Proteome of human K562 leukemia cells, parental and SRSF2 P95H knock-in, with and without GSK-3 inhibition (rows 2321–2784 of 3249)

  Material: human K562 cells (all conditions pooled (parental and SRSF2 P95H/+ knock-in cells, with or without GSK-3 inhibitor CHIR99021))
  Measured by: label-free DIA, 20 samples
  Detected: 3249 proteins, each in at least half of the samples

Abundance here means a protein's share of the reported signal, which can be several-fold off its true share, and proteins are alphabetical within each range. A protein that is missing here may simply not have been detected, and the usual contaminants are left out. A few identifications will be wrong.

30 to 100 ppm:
  Alanine--tRNA ligase, mitochondrial (AARS2)
  Mitochondrial potassium channel ATP-binding subunit (ABCB8)
  Acyl-coenzyme A thioesterase 9, mitochondrial (ACOT9)
  Acyl-coenzyme A synthetase ACSM3, mitochondrial (ACSM3)
  Aldehyde dehydrogenase, mitochondrial (ALDH2)
  Delta-1-pyrroline-5-carboxylate dehydrogenase, mitochondrial (ALDH4A1)
  Dolichyl-phosphate beta-glucosyltransferase (ALG5)
  Anaphase-promoting complex subunit 2 (ANAPC2)
  Ankyrin repeat and KH domain-containing protein 1 (ANKHD1)
  Brefeldin A-inhibited guanine nucleotide-exchange protein 1 (ARFGEF1)
  Rho GTPase-activating protein 17 (ARHGAP17)
  Rho GTPase-activating protein 18 (ARHGAP18)
  ADP-ribosylation factor-like protein 2 (ARL2)
  Activating signal cointegrator 1 complex subunit 2 (ASCC2)
  Argininosuccinate lyase (ASL)
  V-type proton ATPase subunit S1 (ATP6AP1)
  V-type proton ATPase subunit F (ATP6V1F)
  Aurora kinase A (AURKA)
  BRISC and BRCA1-A complex member 2 (BABAM2)
  BAG family molecular chaperone regulator 5 (BAG5)
  Bromodomain adjacent to zinc finger domain protein 2A (BAZ2A)
  Bromodomain-containing protein 2 (BRD2)
  Bromodomain-containing protein 8 (BRD8)
  BRO1 domain-containing protein BROX (BROX)
  Caspase recruitment domain-containing protein 9 (CARD9)
  Calcium-regulated heat-stable protein 1 (CARHSP1)
  Chromobox protein homolog 5 (CBX5)
  Cell division cycle protein 27 homolog (CDC27)
  Cyclin-dependent kinase 4 (CDK4)
  Cyclin-dependent kinase 5 (CDK5)
  CDK5 regulatory subunit-associated protein 3 (CDK5RAP3)
  CUGBP Elav-like family member 1 (CELF1)
  Centromere protein V (CENPV)
  Centrosomal protein of 170 kDa (CEP170)
  Charged multivesicular body protein 5 (CHMP5)
  Chromatin target of PRMT1 protein (CHTOP)
  Lipid scramblase CLPTM1L (CLPTM1L)
  Cap-specific mRNA (nucleoside-2'-O-)-methyltransferase 1 (CMTR1)
  CCR4-NOT transcription complex subunit 10 (CNOT10)
  CCR4-NOT transcription complex subunit 7 (CNOT7)
  Conserved oligomeric Golgi complex subunit 5 (COG5)
  Catechol O-methyltransferase domain-containing protein 1 (COMTD1)
  Coronin-7 (CORO7)
  Centrosomal P4.1-associated protein (CPAP)
  Cytokine receptor-like factor 3 (CRLF3)
  CTD small phosphatase-like protein 2 (CTDSPL2)
  Cullin-2 (CUL2)
  Spliceosome-associated protein CWC27 homolog (CWC27)
  Drebrin-like protein (DBNL)
  Probable ATP-dependent RNA helicase DDX41 (DDX41)
  Death-inducer obliterator 1 (DIDO1)
  Disco-interacting protein 2 homolog B (DIP2B)
  DnaJ homolog subfamily B member 4 (DNAJB4)
  DnaJ homolog subfamily C member 21 (DNAJC21)
  Deoxynucleotidyltransferase terminal-interacting protein 2 (DNTTIP2)
  Dedicator of cytokinesis protein 8 (DOCK8)
  Dolichol-phosphate mannosyltransferase subunit 3 (DPM3)
  Desmoglein-2 (DSG2)
  Early endosome antigen 1 (EEA1)
  Polycomb protein EED (EED)
  EH domain-containing protein 2 (EHD2)
  EH domain-containing protein 4 (EHD4)
  Eukaryotic translation initiation factor 1 (EIF1)
  Probable RNA-binding protein EIF1AD (EIF1AD)
  Echinoderm microtubule-associated protein-like 4 (EML4)
  Epidermal growth factor receptor substrate 15-like 1 (EPS15L1)
  General transcription and DNA repair factor IIH helicase/translocase subunit XPB (ERCC3)
  Erlin-2 (ERLIN2)
  Persulfide dioxygenase ETHE1, mitochondrial (ETHE1)
  Exocyst complex component 6 (EXOC6)
  Protein FAM114A2 (FAM114A2)
  Constitutive coactivator of PPAR-gamma-like protein 1 (FAM120A)
  Protein FAM98A (FAM98A)
  Fanconi anemia group D2 protein (FANCD2)
  FAST kinase domain-containing protein 1, mitochondrial (FASTKD1)
  FAST kinase domain-containing protein 5, mitochondrial (FASTKD5)
  F-box/LRR-repeat protein 12 (FBXL12)
  F-box only protein 30 (FBXO30)
  Fructosamine-3-kinase (FN3K)
  FAD-dependent oxidoreductase domain-containing protein 1 (FOXRED1)
  Frataxin, mitochondrial (FXN)
  Gigaxonin (GAN)
  Glutamyl-tRNA(Gln) amidotransferase subunit C, mitochondrial (GATC)
  Golgi to ER traffic protein 4 homolog (GET4)
  Gamma-glutamylcyclotransferase (GGCT)
  DNA replication complex GINS protein PSF3 (GINS3)
  Guanine nucleotide-binding protein subunit beta-like protein 1 (GNB1L)
  Golgin subfamily A member 7 (GOLGA7)
  G patch domain-containing protein 11 (GPATCH11)
  G patch domain-containing protein 4 (GPATCH4)
  Glycerol-3-phosphate dehydrogenase, mitochondrial (GPD2)
  Gephyrin (GPHN)
  GPN-loop GTPase 1 (GPN1)
  Genetic suppressor element 1 (GSE1)
  Transcription initiation factor IIE subunit beta (GTF2E2)
  General transcription factor 3C polypeptide 2 (GTF3C2)
  GTP-binding protein 10 (GTPBP10)
  Histone H1.10 (H1-10)
  HAUS augmin-like complex subunit 5 (HAUS5)
  3-hydroxyisobutyrate dehydrogenase, mitochondrial (HIBADH)
  3-keto-steroid reductase/17-beta-hydroxysteroid dehydrogenase 7 (HSD17B7)
  NF-kappa-B essential modulator (IKBKG)
  Inner centromere protein (INCENP)
  Integrator complex subunit 2 (INTS2)
  Integrator complex subunit 3 (INTS3)
  Interferon regulatory factor 2-binding protein 1 (IRF2BP1)
  Probable E3 ubiquitin-protein ligase IRF2BPL (IRF2BPL)
  Isochorismatase domain-containing protein 2 (ISOC2)
  IST1 homolog (IST1)
  Junction plakoglobin (JUP)
  Kinesin light chain 1 (KLC1)
  Kinesin light chain 2 (KLC2)
  Kinetochore-associated protein 1 (KNTC1)
  Lysocardiolipin acyltransferase 1 (LCLAT1)
  LIM domain-containing protein 1 (LIMD1)
  Protein lin-28 homolog B (LIN28B)
  Leucyl-cystinyl aminopeptidase (LNPEP)
  Lysophosphatidylcholine acyltransferase 1 (LPCAT1)
  E3 ubiquitin-protein ligase listerin (LTN1)
  Cation-dependent mannose-6-phosphate receptor (M6PR)
  Melanoma-associated antigen 9 (MAGEA9)
  Mitogen-activated protein kinase kinase kinase 20 (MAP3K20)
  MAP7 domain-containing protein 1 (MAP7D1)
  MAP kinase-activated protein kinase 2 (MAPKAPK2)
  Methyl-CpG-binding domain protein 3 (MBD3)
  Methionine aminopeptidase 1 (METAP1)
  Microfibrillar-associated protein 1 (MFAP1)
  Protein MIX23 (MIX23)
  Alternative protein MKKS (MKKS)
  Cobalamin trafficking protein CblD (MMADHC)
  Methylmalonyl-CoA mutase, mitochondrial (MMUT)
  rRNA methyltransferase 3, mitochondrial (MRM3)
  Large ribosomal subunit protein uL4m (MRPL4)
  Small ribosomal subunit protein bS6m (MRPS6)
  Translation initiation factor IF-2, mitochondrial (MTIF2)
  Condensin-2 complex subunit D3 (NCAPD3)
  Nck-associated protein 1 (NCKAP1)
  Nicastrin (NCSTN)
  Kinetochore protein NDC80 homolog (NDC80)
  NADH dehydrogenase [ubiquinone] 1 alpha subcomplex assembly factor 3 (NDUFAF3)
  Negative elongation factor B (NELFB)
  NFU1 iron-sulfur cluster scaffold homolog, mitochondrial (NFU1)
  Nuclear transcription factor Y subunit gamma (NFYC)
  Protein Niban 2 (NIBAN2)
  NACHT, LRR and PYD domains-containing protein 2 (NLRP2)
  RNA-binding protein NOB1 (NOB1)
  Cancer-related nucleoside-triphosphatase (NTPCR)
  Kinetochore protein Nuf2 (NUF2)
  FMR1-interacting protein NUFIP2 (NUFIP2)
  Protein O-GlcNAcase (OGA)
  Prolyl 3-hydroxylase OGFOD1 (OGFOD1)
  Opioid growth factor receptor (OGFR)
  Origin recognition complex subunit 2 (ORC2)
  Origin recognition complex subunit 3 (ORC3)
  Oxysterol-binding protein-related protein 3 (OSBPL3)
  3-oxoacyl-[acyl-carrier-protein] synthase, mitochondrial (OXSM)
  RNA polymerase II-associated factor 1 homolog (PAF1)
  Poly(ADP-ribose) glycohydrolase (PARG)
  Pyruvate carboxylase, mitochondrial (PC)
  PCI domain-containing protein 2 (PCID2)
  Protein pelota homolog (PELO)
  ATP-dependent 6-phosphofructokinase, muscle type (PFKM)
  Phosphatidylinositol 4-kinase alpha (PI4KA)
  Presequence protease, mitochondrial (PITRM1)
  Phospholipase A-2-activating protein (PLAA)
  1-phosphatidylinositol 4,5-bisphosphate phosphodiesterase gamma-1 (PLCG1)
  Phosphomevalonate kinase (PMVK)
  DNA-directed RNA polymerase III subunit RPC1 (POLR3A)
  Proteasome maturation protein (POMP)
  Ribonuclease P protein subunit p29 (POP4)
  Suppressor of SWI4 1 homolog (PPAN)
  Peptidyl-prolyl cis-trans isomerase-like 4 (PPIL4)
  Serine/threonine-protein phosphatase PP1-beta catalytic subunit (PPP1CB)
  Phostensin (PPP1R18)
  Protein phosphatase 1 regulatory subunit 7 (PPP1R7)
  Serine/threonine-protein phosphatase 6 regulatory subunit 3 (PPP6R3)
  DNA primase large subunit (PRIM2)
  Interferon-inducible double-stranded RNA-dependent protein kinase activator A (PRKRA)
  Phosphoribosyl pyrophosphate synthase-associated protein 1 (PRPSAP1)
  Phosphoribosyl pyrophosphate synthase-associated protein 2 (PRPSAP2)
  Proteasome assembly chaperone 2 (PSMG2)
  Prostaglandin reductase 3 (PTGR3)
  Tyrosine-protein phosphatase non-receptor type 23 (PTPN23)
  Pseudouridine-5'-phosphatase (PUDP)
  Partner of Y14 and mago (PYM1)
  Queuine tRNA-ribosyltransferase accessory subunit 2 (QTRT2)
  Ras-related protein Rab-5A (RAB5A)
  Geranylgeranyl transferase type-2 subunit alpha (RABGGTA)
  Ras GTPase-activating protein 1 (RASA1)
  Probable RNA-binding protein 19 (RBM19)
  RNA-binding protein 27 (RBM27)
  Reticulocalbin-2 (RCN2)
  RNA exonuclease 4 (REXO4)
  Replication factor C subunit 3 (RFC3)
  Chaperone Ric-8A (RIC8A)
  Serine/threonine-protein kinase RIO1 (RIOK1)
  Receptor-interacting serine/threonine-protein kinase 1 (RIPK1)
  mRNA cap guanine-N(7) methyltransferase (RNMT)
  Ras-related GTP-binding protein C (RRAGC)
  Ras-responsive element-binding protein 1 (RREB1)
  Replication termination factor 2 (RTF2)
  RWD domain-containing protein 4 (RWDD4)
  SAP30-binding protein (SAP30BP)
  SCY1-like protein 2 (SCYL2)
  SEC23-interacting protein (SEC23IP)
  Protein transport protein Sec24B (SEC24B)
  Paired amphipathic helix protein Sin3a (SIN3A)
  Solute carrier family 12 member 2 (SLC12A2)
  Reduced folate transporter (SLC19A1)
  Mitochondrial 2-oxodicarboxylate carrier (SLC25A21)
  Mitochondrial glutamate carrier 1 (SLC25A22)
  Solute carrier family 25 member 32 (SLC25A32)
  Mitochondrial glutathione transporter SLC25A40 (SLC25A40)
  Long-chain fatty acid transport protein 4 (SLC27A4)
  Proton-coupled zinc antiporter SLC30A1 (SLC30A1)
  Equilibrative nucleobase transporter 1 (SLC43A3)
  High affinity cationic amino acid transporter 1 (SLC7A1)
  Nonsense-mediated mRNA decay factor SMG8 (SMG8)
  Survival motor neuron protein (SMN1)
  Sphingomyelin phosphodiesterase 4 (SMPD4)
  Sortilin (SORT1)
  Signal recognition particle 19 kDa protein (SRP19)
  Signal transducer and activator of transcription 5B (STAT5B)
  Stromal interaction molecule 1 (STIM1)
  Syntaxin-3 (STX3)
  Surfeit locus protein 6 (SURF6)
  TGF-beta-activated kinase 1 and MAP3K7-binding protein 1 (TAB1)
  TATA-binding protein-associated factor 2N (TAF15)
  Deoxyribonuclease TATDN1 (TATDN1)
  TBC1 domain family member 13 (TBC1D13)
  TBC1 domain family member 15 (TBC1D15)
  Serine/threonine-protein kinase TBK1 (TBK1)
  F-box-like/WD repeat-containing protein TBL1XR1 (TBL1XR1)
  Testis-expressed protein 264 (TEX264)
  Transferrin receptor protein 2 (TFR2)
  THO complex subunit 6 (THOC6)
  Nucleolysin TIAR (TIAL1)
  Transmembrane 9 superfamily member 2 (TM9SF2)
  Putative divalent cation/proton antiporter TMEM165 (TMEM165)
  Toll-interacting protein (TOLLIP)
  Torsin-4A (TOR4A)
  TNF receptor-associated factor 2 (TRAF2)
  Trafficking protein particle complex subunit 11 (TRAPPC11)
  Cdc42-interacting protein 4 (TRIP10)
  Telomerase RNA component interacting RNase (TRIR)
  tRNA (guanine(27)-N(2))-dimethyltransferase (TRMT1L)
  Transformation/transcription domain-associated protein (TRRAP)
  tRNA-splicing endonuclease subunit Sen34 (TSEN34)
  Twinfilin-2 (TWF2)
  Alpha-taxilin (TXLNA)
  Gamma-taxilin (TXLNG)
  Ubiquitin-associated protein 2 (UBAP2)
  Ubiquitin conjugation factor E4 B (UBE4B)
  Uridine 5'-monophosphate synthase (UMPS)
  U3 small nucleolar RNA-associated protein 25 homolog (UTP25)
  Vesicle-associated membrane protein-associated protein B/C (VAPB)
  Deubiquitinating protein VCPIP1 (VCPIP1)
  Vitamin K epoxide reductase complex subunit 1-like protein 1 (VKORC1L1)
  Vacuolar protein sorting-associated protein 45 (VPS45)
  Vacuolar protein sorting-associated protein 51 homolog (VPS51)
  Pre-mRNA-splicing factor SYF1 (XAB2)
  Exportin-6 (XPO6)
  Solute carrier family 53 member 1 (XPR1)
  5'-3' exoribonuclease 1 (XRN1)
  Ubiquitin thioesterase OTU1 (YOD1)
  Zinc finger CCHC domain-containing protein 3 (ZCCHC3)
  MYND-type zinc finger-containing chromatin reader ZMYND8 (ZMYND8)
  Protein zwilch homolog (ZWILCH)

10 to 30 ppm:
  AP2-associated protein kinase 1 (AAK1/BMP2K)
  Golgi resident protein GCP60 (ACBD3)
  Arf-GAP domain and FG repeat-containing protein 1 (AGFG1)
  Type-1 angiotensin II receptor-associated protein (AGTRAP)
  S-adenosylhomocysteine hydrolase-like protein 1 (AHCYL1)
  RAC-beta serine/threonine-protein kinase (AKT2)
  Anaphase-promoting complex subunit 7 (ANAPC7)
  AP-3 complex subunit sigma-1 (AP3S1)
  Rho GTPase-activating protein 6 (ARHGAP6)
  AT-rich interactive domain-containing protein 3A (ARID3A)
  Ubiquitin-like modifier-activating enzyme ATG7 (ATG7)
  V-type proton ATPase subunit D (ATP6V1D)
  BAG family molecular chaperone regulator 3 (BAG3)
  Bargin (BARGIN/SH3BP1)
  Branched-chain-amino-acid aminotransferase, mitochondrial (BCAT2)
  UPF0489 protein C5orf22 (C5orf22)
  Calcium-binding and coiled-coil domain-containing protein 2 (CALCOCO2)
  Coiled-coil and C2 domain-containing protein 1A (CC2D1A)
  Coiled-coil domain-containing protein 9 (CCDC9)
  Sororin (CDCA5)
  Centrosomal protein of 44 kDa (CEP44)
  Chitinase domain-containing protein 1 (CHID1)
  Protein cholesin (CHLSN)
  Charged multivesicular body protein 7 (CHMP7)
  Inhibitor of nuclear factor kappa-B kinase subunit alpha (CHUK)
  Cytosolic iron-sulfur assembly component 2B (CIAO2B)
  Protein CIP2A (CIP2A)
  Chloride intracellular channel protein 4 (CLIC4)
  CAP-Gly domain-containing linker protein 1 (CLIP1)
  Collagen alpha-3(VI) chain (COL6A3)
  Crooked neck-like protein 1 (CRNKL1)
  Cullin-3 (CUL3)
  Cullin-4B (CUL4B)
  DDB1- and CUL4-associated factor 1 (DCAF1)
  Deoxycytidine kinase (DCK)
  DCN1-like protein 1 (DCUN1D1)
  DCN1-like protein 5 (DCUN1D5)
  ATP-dependent RNA helicase DDX55 (DDX55)
  Dehydrogenase/reductase SDR family member 11 (DHRS11)
  DnaJ homolog subfamily C member 17 (DNAJC17)
  Diphthine methyl ester synthase (DPH5)
  Dual specificity protein phosphatase 12 (DUSP12)
  Cytoplasmic dynein 2 heavy chain 1 (DYNC2H1)
  Ethylmalonyl-CoA decarboxylase (ECHDC1)
  Translation initiation factor eIF2B subunit beta (EIF2B2)
  Eukaryotic translation initiation factor 4E type 2 (EIF4E2)
  ETS-related transcription factor Elf-1 (ELF1)
  Elongator complex protein 6 (ELP6)
  ER membrane protein complex subunit 4 (EMC4)
  DNA excision repair protein ERCC-6-like (ERCC6L)
  Steroid hormone receptor ERR1 (ESRRA)
  Protein FAM98B (FAM98B)
  F-box only protein 22 (FBXO22)
  Protein farnesyltransferase subunit beta (FNTB)
  UAP56-interacting factor (FYTTD1)
  Transcriptional repressor p66-beta (GATAD2B)
  1,4-alpha-glucan-branching enzyme (GBE1)
  Golgi-specific brefeldin A-resistance guanine nucleotide exchange factor 1 (GBF1)
  Dihydroxyacetone phosphate acyltransferase (GNPAT)
  Glycerol-3-phosphate dehydrogenase 1-like protein (GPD1L)
  General transcription factor 3C polypeptide 3 (GTF3C3)
  Glycogen [starch] synthase, muscle (GYS1)
  Histone H1.3 (H1-3)
  Hepatoma-derived growth factor-related protein 2 (HDGFL2)
  E3 ubiquitin-protein ligase HECTD3 (HECTD3)
  Adenosine 5'-monophosphoramidase HINT2 (HINT2)
  Protein HIRA (HIRA)
  Helicase-like transcription factor (HLTF)
  Non-histone chromosomal protein HMG-17 (HMGN2)
  Homeobox protein Hox-B9 (HOXB9)
  Integrator complex subunit 5 (INTS5)
  Inosine triphosphate pyrophosphatase (ITPA)
  Influenza virus NS1A-binding protein (IVNS1ABP)
  Protein jagunal homolog 1 (JAGN1)
  Kinesin-like protein KIFC1 (KIFC1)
  Lysosomal-associated transmembrane protein 5 (LAPTM5)
  DISP complex protein LRCH3 (LRCH3)
  Alpha-2-macroglobulin receptor-associated protein (LRPAP1)
  m-AAA protease-interacting protein 1, mitochondrial (MAIP1)
  Mesencephalic astrocyte-derived neurotrophic factor (MANF)
  Mitogen-activated protein kinase kinase kinase 7 (MAP3K7)
  Induced myeloid leukemia cell differentiation protein Mcl-1 (MCL1)
  NADP-dependent malic enzyme (ME1)
  Mediator of RNA polymerase II transcription subunit 23 (MED23)
  Mediator of RNA polymerase II transcription subunit 4 (MED4)
  tRNA (guanine-N(7)-)-methyltransferase (METTL1)
  Mitofusin-2 (MFN2)
  GATOR2 complex protein MIOS (MIOS)
  Mitochondrial intermediate peptidase (MIPEP)
  DNA mismatch repair protein Mlh1 (MLH1)
  MORC family CW-type zinc finger protein 3 (MORC3)
  Mitochondrial pyruvate carrier 2 (MPC2)
  3-mercaptopyruvate sulfurtransferase (MPST)
  Large ribosomal subunit protein uL23m (MRPL23)
  Large ribosomal subunit protein bL28m (MRPL28)
  Large ribosomal subunit protein mL49 (MRPL49)
  Large ribosomal subunit protein mL53 (MRPL53)
  Small ribosomal subunit protein mS25 (MRPS25)
  Transcription termination factor 3, mitochondrial (MTERF3)
  Mitochondrial fission process protein 1 (MTFP1)
  Condensin-2 complex subunit G2 (NCAPG2)
  NADH dehydrogenase [ubiquinone] 1 alpha subcomplex subunit 11 (NDUFA11)
  NADH dehydrogenase [ubiquinone] 1 alpha subcomplex subunit 8 (NDUFA8)
  Omega-amidase NIT2 (NIT2)
  Nucleolar protein 8 (NOL8)
  Nucleolar MIF4G domain-containing protein 1 (NOM1)
  Nuclear protein localization protein 4 homolog (NPLOC4)
  5-cytosine rRNA methyltransferase NSUN4 (NSUN4)
  Cytosolic 5'-nucleotidase 3A (NT5C3A)
  5'-nucleotidase domain-containing protein 2 (NT5DC2)
  Oxidoreductase NAD-binding domain-containing protein 1 (OXNAD1)
  Protein kinase C and casein kinase substrate in neurons protein 2 (PACSIN2)
  4'-phosphopantetheine phosphatase (PANK4)
  PAX3- and PAX7-binding protein 1 (PAXBP1)
  Pre-mRNA cleavage complex 2 protein Pcf11 (PCF11)
  Xaa-Pro dipeptidase (PEPD)
  Peroxisomal membrane protein PEX14 (PEX14)
  Phosphorylated adapter RNA export protein (PHAX)
  PH-interacting protein (PHIP)
  GPI-anchor transamidase component PIGU (PIGU)
  DNA polymerase alpha catalytic subunit (POLA1)
  DNA polymerase delta subunit 2 (POLD2)
  DNA polymerase delta subunit 3 (POLD3)
  DNA polymerase epsilon subunit 4 (POLE4)
  DNA polymerase subunit gamma-2 (POLG2)
  DNA-directed RNA polymerase I subunit RPA2 (POLR1B)
  DNA-directed RNA polymerase I subunit RPA49 (POLR1E)
  Peptidyl-prolyl cis-trans isomerase E (PPIE)
  Serine/threonine-protein phosphatase 2A 56 kDa regulatory subunit alpha isoform (PPP2R5A)
  Serine/threonine-protein phosphatase 4 regulatory subunit 3A (PPP4R3A)
  Protein regulator of cytokinesis 1 (PRC1)
  Mitochondrial ribonuclease P catalytic subunit (PRORP)
  Protein PRRC1 (PRRC1)
  N-acetyltaurine hydrolase (PTER)
  Prostaglandin E synthase 2 (PTGES2)
  Tyrosine-protein phosphatase non-receptor type 11 (PTPN11)
  Tyrosine-protein phosphatase non-receptor type 12 (PTPN12)
  Receptor-type tyrosine-protein phosphatase C (PTPRC)
  Peptidyl-tRNA hydrolase 2, mitochondrial (PTRH2)
  Apoptosis-associated speck-like protein containing a CARD (PYCARD)
  Glycogen phosphorylase, liver form (PYGL)
  Guanine nucleotide exchange factor for Rab-3A (RAB3IL1)
  Ras-related protein Rab-4A (RAB4A)
  Ran-binding protein 3 (RANBP3)
  Rap1 GTPase-GDP dissociation stimulator 1 (RAP1GDS1)
  Histone-binding protein RBBP7 (RBBP7)
  Pre-mRNA-splicing factor RBM22 (RBM22)
  RNA-binding protein 4 (RBM4)
  RNA-binding protein 5 (RBM5)
  Replication factor C subunit 1 (RFC1)
  Serine/threonine-protein kinase RIO2 (RIOK2)
  Regulator of microtubule dynamics protein 1 (RMDN1)
  E3 ubiquitin-protein ligase BRE1A (RNF20)
  RNA polymerase II-associated protein 1 (RPAP1)
  Regulation of nuclear pre-mRNA domain-containing protein 2 (RPRD2)
  Small ribosomal subunit protein uS19 (RPS15)
  Ribosomal protein S6 kinase beta-2 (RPS6KB2)
  Regulatory-associated protein of mTOR (RPTOR)
  45 kDa calcium-binding protein (SDF4)
  Selenide, water dikinase 1 (SEPHS1)
  Septin-6 (SEPTIN6)
  Splicing factor 3A subunit 2 (SF3A2)
  Endophilin-B1 (SH3GLB1)
  SHC-transforming protein 1 (SHC1)
  Sedoheptulokinase (SHPK)
  SLAIN motif-containing protein 2 (SLAIN2)
  SAFB-like transcription modulator (SLTM)
  Structural maintenance of chromosomes protein 6 (SMC6)
  Sorting nexin-8 (SNX8)
  Protein spinster homolog 1 (SPNS1)
  Steroid receptor RNA activator 1 (SRA1)
  RNA polymerase II subunit A C-terminal domain phosphatase SSU72 (SSU72)
  Protein SSX1 (SSX1)
  Signal transducing adapter molecule 1 (STAM)
  Double-stranded RNA-binding protein Staufen homolog 2 (STAU2)
  Nesprin-1 (SYNE1)
  TAF6-like RNA polymerase II p300/CBP-associated factor-associated factor 65 kDa subunit 6L (TAF6L)
  TATA box-binding protein-like 1 (TBPL1)
  Mitochondrial import inner membrane translocase subunit Tim22 (TIMM22)
  Transmembrane protein 192 (TMEM192)
  tRNA (guanine(37)-N(1))-methyltransferase (TRMT5)
  tRNA (adenine(58)-N(1))-methyltransferase non-catalytic subunit TRM6 (TRMT6)
  TSC22 domain family protein 4 (TSC22D4)
  Tetratricopeptide repeat protein 38 (TTC38)
  TELO2-interacting protein 2 (TTI2)
  Thioredoxin-interacting protein (TXNIP)
  Thioredoxin reductase 2, mitochondrial (TXNRD2)
  Cytochrome b-c1 complex subunit 7 (UQCRB)
  Ubiquitin carboxyl-terminal hydrolase 3 (USP3)
  Protein UXT (UXT)
  Protein VAC14 homolog (VAC14)
  Vacuolar protein sorting-associated protein 11 homolog (VPS11)
  Vacuolar protein sorting-associated protein 16 homolog (VPS16)
  Serine/threonine-protein kinase VRK2 (VRK2)
  Zinc finger CCCH domain-containing protein 4 (ZC3H4)
  Zinc finger RNA-binding protein (ZFR)